# YARS1 (Tyrosine--tRNA ligase, cytoplasmic) in Gallus gallus

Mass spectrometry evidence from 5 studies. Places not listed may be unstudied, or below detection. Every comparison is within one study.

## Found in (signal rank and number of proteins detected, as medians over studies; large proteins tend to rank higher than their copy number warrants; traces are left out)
bursa of Fabricius (Gallus gallus with Reticuloendotheliosis virus)  #220 of 5600 (1 study)
upper beak epithelium  #350 of 1500 (1 study)
liver  #530 of 3300 (2 studies, 360 to 700)
egg tooth  #380 of 1400 (1 study)
skeletal muscle  #470 of 1000 (1 study)

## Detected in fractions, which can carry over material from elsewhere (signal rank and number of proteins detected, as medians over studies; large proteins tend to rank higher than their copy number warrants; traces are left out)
DT40 cells, chromatin  #1000 of 5700 (1 study)